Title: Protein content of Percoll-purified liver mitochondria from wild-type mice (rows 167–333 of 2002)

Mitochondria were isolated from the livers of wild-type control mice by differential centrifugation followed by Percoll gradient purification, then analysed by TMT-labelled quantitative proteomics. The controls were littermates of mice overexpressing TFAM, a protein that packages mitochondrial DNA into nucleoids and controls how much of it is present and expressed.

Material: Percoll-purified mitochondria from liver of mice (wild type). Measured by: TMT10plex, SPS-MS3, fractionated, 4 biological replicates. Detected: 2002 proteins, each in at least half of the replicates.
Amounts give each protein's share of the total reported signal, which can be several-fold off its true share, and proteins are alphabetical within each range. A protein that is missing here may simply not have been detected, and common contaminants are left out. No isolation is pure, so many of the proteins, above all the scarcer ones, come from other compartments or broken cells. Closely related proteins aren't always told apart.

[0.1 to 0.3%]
- Acads, Short-chain specific acyl-CoA dehydrogenase, mitochondrial; annotated in: mitochondrion
- Acox2, Peroxisomal acyl-coenzyme A oxidase 2; annotated in: peroxisome
- Alb, Albumin; annotated in: secreted
- Amacr, Alpha-methylacyl-CoA racemase; annotated in: peroxisome and mitochondrion
- Apoa2, Apolipoprotein A-II; annotated in: secreted
- Atad3a, ATPase family AAA domain-containing protein 3A; annotated in: mitochondrion
- Atp5f1e, ATP synthase F(1) complex subunit epsilon, mitochondrial; annotated in: mitochondrion
- Cnpy2, Protein canopy homolog 2; annotated in: endoplasmic reticulum
- Cox6a1, Cytochrome c oxidase subunit 6A1, mitochondrial; annotated in: mitochondrion
- Cpox, Oxygen-dependent coproporphyrinogen-III oxidase, mitochondrial; annotated in: mitochondrion
- Cycs, Cytochrome c, somatic; annotated in: mitochondrion
- Dhrs4, Dehydrogenase/reductase SDR family member 4; annotated in: peroxisome
- Dlst, Dihydrolipoyllysine-residue succinyltransferase component of 2-oxoglutarate dehydrogenase complex, mitochondrial; annotated in: mitochondrion and nucleus
- Ehhadh, Peroxisomal bifunctional enzyme; annotated in: peroxisome
- Gcsh, Glycine cleavage system H protein, mitochondrial; annotated in: mitochondrion
- Gpx1, Glutathione peroxidase 1; annotated in: cytoplasm and mitochondrion
- Grhpr, Glyoxylate reductase/hydroxypyruvate reductase
- Grpel1, GrpE protein homolog 1, mitochondrial; annotated in: mitochondrion
- H3c2/H3-3a/H3c1/…, Histone H3.2; annotated in: nucleus and chromosome
- Hacl1, 2-hydroxyacyl-CoA lyase 1; annotated in: peroxisome
- Hibadh, 3-hydroxyisobutyrate dehydrogenase, mitochondrial; annotated in: mitochondrion
- Hnrnpm, Heterogeneous nuclear ribonucleoprotein M; annotated in: nucleus
- Hp, Haptoglobin; annotated in: secreted
- Hspa8, Heat shock cognate 71 kDa protein; annotated in: cytoplasm and melanosome
- Lrpprc, Leucine-rich PPR motif-containing protein, mitochondrial; annotated in: mitochondrion and nucleus
- Mia3, Transport and Golgi organization protein 1 homolog; annotated in: endoplasmic reticulum
- Mrpl11, Large ribosomal subunit protein uL11m; annotated in: mitochondrion
- Mrpl33, Large ribosomal subunit protein bL33m; annotated in: mitochondrion
- Ndufv3, NADH:ubiquinone oxidoreductase core subunit V3
- Park7, Parkinson disease protein 7 homolog; annotated in: cell membrane and cytoplasm
- Phb1, Prohibitin 1; annotated in: mitochondrion and nucleus
- Rpl10a, Large ribosomal subunit protein uL1; annotated in: cytoplasm
- Rpl12, Large ribosomal subunit protein uL11; annotated in: cytoplasm
- Rpl9, Large ribosomal subunit protein uL6; annotated in: cytoplasm
- Rpn1, Dolichyl-diphosphooligosaccharide--protein glycosyltransferase subunit 1; annotated in: endoplasmic reticulum
- Rps14, Small ribosomal subunit protein uS11; annotated in: cytoplasm and nucleus
- Sdf2, Stromal cell-derived factor 2; annotated in: secreted
- Serpina1d, Alpha-1-antitrypsin 1-4; annotated in: secreted
- Slc25a5, ADP/ATP translocase 2; annotated in: mitochondrion and membrane
- Sod1, Superoxide dismutase [Cu-Zn]; annotated in: cytoplasm and nucleus
- Timm10, Mitochondrial import inner membrane translocase subunit Tim10; annotated in: mitochondrion
- Timm9, Mitochondrial import inner membrane translocase subunit Tim9; annotated in: mitochondrion
- Vdac1, Non-selective voltage-gated ion channel VDAC1; annotated in: mitochondrion and cell membrane
- Vdac2, Non-selective voltage-gated ion channel VDAC2; annotated in: mitochondrion and membrane
- Vim, Vimentin; annotated in: cytoplasm and cytoskeleton

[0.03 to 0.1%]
- Aadat, Kynurenine/alpha-aminoadipate aminotransferase, mitochondrial; annotated in: mitochondrion
- Acad10, Acyl-CoA dehydrogenase family member 10
- Acad11, Acyl-CoA dehydrogenase family member 11; annotated in: peroxisome and mitochondrion
- Acadm, Medium-chain specific acyl-CoA dehydrogenase, mitochondrial; annotated in: mitochondrion
- Acbd5, Acyl-CoA-binding domain-containing protein 5; annotated in: peroxisome
- Acss3, Acyl-CoA synthetase short-chain family member 3, mitochondrial; annotated in: mitochondrion
- Agxt2, Alanine--glyoxylate aminotransferase 2, mitochondrial; annotated in: mitochondrion
- Aldh1b1, Aldehyde dehydrogenase X, mitochondrial; annotated in: mitochondrion
- Aldh9a1, 4-trimethylaminobutyraldehyde dehydrogenase; annotated in: cytoplasm and cytosol
- Aldoa, Fructose-bisphosphate aldolase A; annotated in: cytoplasm and myofibril
- Amt, Aminomethyltransferase, mitochondrial; annotated in: mitochondrion
- Ass1, Argininosuccinate synthase; annotated in: cytoplasm and cytosol
- Atp5pb, ATP synthase peripheral stalk subunit b, mitochondrial; annotated in: mitochondrion
- Auh, Methylglutaconyl-CoA hydratase, mitochondrial; annotated in: mitochondrion
- Bdh1, D-beta-hydroxybutyrate dehydrogenase, mitochondrial; annotated in: mitochondrion
- Bphl, Serine hydrolase BPHL; annotated in: mitochondrion
- C1qbp, Complement component 1 Q subcomponent-binding protein, mitochondrial; annotated in: mitochondrion and nucleus
- Canx, Calnexin; annotated in: endoplasmic reticulum and mitochondrion
- Ccdc124, Coiled-coil domain-containing protein 124; annotated in: cytoplasm and cytoskeleton
- Ces1, Liver carboxylesterase 1; annotated in: endoplasmic reticulum and cytoplasm
- Ces1f, Carboxylesterase 1F; annotated in: lipid droplet and cytoplasm
- Chchd1, Small ribosomal subunit protein mS37; annotated in: mitochondrion and nucleus
- Chchd2, Coiled-coil-helix-coiled-coil-helix domain-containing protein 2; annotated in: nucleus and mitochondrion
- Chchd6, MICOS complex subunit Mic25; annotated in: mitochondrion
- Cisd1, CDGSH iron-sulfur domain-containing protein 1; annotated in: mitochondrion
- Cisd3, CDGSH iron-sulfur domain-containing protein 3, mitochondrial; annotated in: mitochondrion
- Clybl, Citramalyl-CoA lyase, mitochondrial; annotated in: mitochondrion
- Colgalt1, Procollagen galactosyltransferase 1; annotated in: endoplasmic reticulum
- Coq8a, Atypical kinase COQ8A, mitochondrial; annotated in: mitochondrion
- Coq9, Ubiquinone biosynthesis protein COQ9, mitochondrial; annotated in: mitochondrion
- Cs, Citrate synthase, mitochondrial; annotated in: mitochondrion
- Ctsl, Procathepsin L; annotated in: lysosome and apical cell membrane
- Dmgdh, Dimethylglycine dehydrogenase, mitochondrial; annotated in: mitochondrion
- Dnaja3, DnaJ homolog subfamily A member 3, mitochondrial; annotated in: mitochondrion and cytoplasm
- Eci2, Enoyl-CoA delta isomerase 2; annotated in: mitochondrion and peroxisome
- Eef1d, Elongation factor 1-delta; annotated in: nucleus
- Eef2, Elongation factor 2; annotated in: cytoplasm and nucleus
- Emc7, Endoplasmic reticulum membrane protein complex subunit 7; annotated in: endoplasmic reticulum
- Erp29, Endoplasmic reticulum resident protein 29; annotated in: endoplasmic reticulum and melanosome
- Evl, Ena/VASP-like protein; annotated in: cytoplasm and cytoskeleton
- Fabp1, Fatty acid-binding protein, liver; annotated in: cytoplasm
- Fech, Ferrochelatase, mitochondrial; annotated in: mitochondrion
- Ganab, Neutral alpha-glucosidase AB; annotated in: endoplasmic reticulum and Golgi
- Glod4, Glyoxalase domain-containing protein 4; annotated in: mitochondrion
- Glrx5, Glutaredoxin-related protein 5, mitochondrial; annotated in: mitochondrion
- Glul, Glutamine synthetase; annotated in: cytoplasm and cytosol
- Golga2, Golgin subfamily A member 2; annotated in: Golgi and endoplasmic reticulum
- Golga5, Golgin subfamily A member 5; annotated in: Golgi
- Gpt2, Alanine aminotransferase 2
- H2az2/H2az1, Histone H2A.V; annotated in: nucleus and chromosome
- Hadh, Hydroxyacyl-coenzyme A dehydrogenase, mitochondrial; annotated in: mitochondrion and nucleus
- Hao1, 2-Hydroxyacid oxidase 1; annotated in: peroxisome
- Hebp1, Heme-binding protein 1; annotated in: cytoplasm
- Hint2, Adenosine 5'-monophosphoramidase HINT2; annotated in: mitochondrion
- Hist1h2bp/H2bc12/H2bc3/…, Histone H2B type 1-P; annotated in: nucleus and chromosome
- Iars2, Isoleucine--tRNA ligase, mitochondrial; annotated in: mitochondrion
- Idh2, Isocitrate dehydrogenase [NADP], mitochondrial; annotated in: mitochondrion
- Idh3a, Isocitrate dehydrogenase [NAD] subunit alpha, mitochondrial; annotated in: mitochondrion
- Iscu, Iron-sulfur cluster assembly enzyme ISCU; annotated in: mitochondrion
- Kmo, Kynurenine 3-monooxygenase; annotated in: mitochondrion
- Kng2, Kininogen 2
- Ktn1, Kinectin
- Kyat3, Kynurenine--oxoglutarate transaminase 3
- Lactb, Serine beta-lactamase-like protein LACTB, mitochondrial; annotated in: mitochondrion
- Lgmn, Legumain; annotated in: lysosome
- Lrpap1, Alpha-2-macroglobulin receptor-associated protein; annotated in: rough endoplasmic reticulum lumen and endoplasmic reticulum
- Manf, Mesencephalic astrocyte-derived neurotrophic factor; annotated in: secreted and endoplasmic reticulum
- Mccc2, Methylcrotonoyl-CoA carboxylase beta chain, mitochondrial; annotated in: mitochondrion
- Mdh1, Malate dehydrogenase, cytoplasmic; annotated in: cytoplasm and cytosol
- Mmab, Corrinoid adenosyltransferase MMAB; annotated in: mitochondrion
- Mmut, Methylmalonyl-CoA mutase, mitochondrial; annotated in: mitochondrion and cytoplasm
- Mrpl39, Large ribosomal subunit protein mL39; annotated in: mitochondrion
- Mrpl41, Large ribosomal subunit protein mL41; annotated in: mitochondrion
- Mrpl50, Large ribosomal subunit protein mL50; annotated in: mitochondrion
- Mrps22, Small ribosomal subunit protein mS22; annotated in: mitochondrion
- Mrps7, Small ribosomal subunit protein uS7m; annotated in: mitochondrion
- Mtdh, Protein LYRIC; annotated in: endoplasmic reticulum and nucleus
- Mthfd1, C-1-tetrahydrofolate synthase, cytoplasmic; annotated in: cytoplasm
- Myo18a, Unconventional myosin-XVIIIa; annotated in: Golgi and cytoplasm
- Ndufb4, NADH dehydrogenase [ubiquinone] 1 beta subcomplex subunit 4; annotated in: mitochondrion
- Ndufs1, NADH-ubiquinone oxidoreductase 75 kDa subunit, mitochondrial; annotated in: mitochondrion
- Ndufs4, NADH dehydrogenase [ubiquinone] iron-sulfur protein 4, mitochondrial; annotated in: mitochondrion
- Nherf1, Na(+)/H(+) exchange regulatory cofactor NHE-RF1; annotated in: cytoplasm and apical cell membrane
- Nucb1, Nucleobindin-1; annotated in: Golgi and cytoplasm
- Opa1, Dynamin-like GTPase OPA1, mitochondrial; annotated in: mitochondrion
- Pa2g4, Proliferation-associated protein 2G4; annotated in: cytoplasm and nucleus
- Pabpc1, Polyadenylate-binding protein 1; annotated in: cytoplasm and stress granule
- Pam16, Mitochondrial import inner membrane translocase subunit TIM16; annotated in: mitochondrion
- Pccb, Propionyl-CoA carboxylase beta chain, mitochondrial; annotated in: mitochondrion
- Pgrmc1, Membrane-associated progesterone receptor component 1; annotated in: microsome membrane and endoplasmic reticulum
- Phyh, Phytanoyl-CoA dioxygenase, peroxisomal; annotated in: peroxisome
- Pitrm1, Presequence protease, mitochondrial; annotated in: mitochondrion
- Pnpt1, Polyribonucleotide nucleotidyltransferase 1, mitochondrial; annotated in: cytoplasm and mitochondrion
- Ppif, Peptidyl-prolyl cis-trans isomerase F, mitochondrial; annotated in: mitochondrion
- Prdx1, Peroxiredoxin-1; annotated in: cytoplasm
- Prkcsh, Glucosidase 2 subunit beta; annotated in: endoplasmic reticulum
- Rpl11, Large ribosomal subunit protein uL5; annotated in: nucleus and nucleolus
- Rpl19, Large ribosomal subunit protein eL19; annotated in: cytoplasm
- Rpl34, Large ribosomal subunit protein eL34; annotated in: cytoplasm and cytosol
- Rps17, Small ribosomal subunit protein eS17; annotated in: cytoplasm and nucleus
- Rps19, Small ribosomal subunit protein eS19; annotated in: cytoplasm and nucleus
- Rps28, Small ribosomal subunit protein eS28; annotated in: cytoplasm and cytosol
- Rps3a, Small ribosomal subunit protein eS1; annotated in: cytoplasm and nucleus
- Rps7, Small ribosomal subunit protein eS7; annotated in: cytoplasm and cytoskeleton
- Rtn4ip1, NAD(P)H oxidoreductase RTN4IP1, mitochondrial; annotated in: mitochondrion
- Sdha, Succinate dehydrogenase [ubiquinone] flavoprotein subunit, mitochondrial; annotated in: mitochondrion
- Sdhaf2, Succinate dehydrogenase assembly factor 2, mitochondrial; annotated in: mitochondrion
- Sdhb, Succinate dehydrogenase [ubiquinone] iron-sulfur subunit, mitochondrial; annotated in: mitochondrion
- Septin9, Septin-9; annotated in: cytoplasm and cytoskeleton
- Serpinf2, Alpha-2-antiplasmin; annotated in: secreted
- Slc25a13, Electrogenic aspartate/glutamate antiporter SLC25A13, mitochondrial; annotated in: mitochondrion
- Snd1, Staphylococcal nuclease domain-containing protein 1; annotated in: cytoplasm and nucleus
- Soat2, Sterol O-acyltransferase 2; annotated in: endoplasmic reticulum
- Sptan1, Spectrin alpha chain, non-erythrocytic 1; annotated in: cytoplasm and cytoskeleton
- Ssr3, Translocon-associated protein subunit gamma; annotated in: endoplasmic reticulum
- Stoml2, Stomatin-like protein 2, mitochondrial; annotated in: cell membrane and mitochondrion
- Tex2, Testis-expressed protein 2; annotated in: endoplasmic reticulum and nucleus
- Tfam, Transcription factor A, mitochondrial; annotated in: mitochondrion and nucleus
- Timm8a1, Mitochondrial import inner membrane translocase subunit Tim8 A; annotated in: mitochondrion
- Tomm70, Mitochondrial import receptor subunit TOM70; annotated in: mitochondrion
- Tst, Thiosulfate sulfurtransferase; annotated in: mitochondrion
- Vwa8, von Willebrand factor A domain-containing protein 8; annotated in: mitochondrion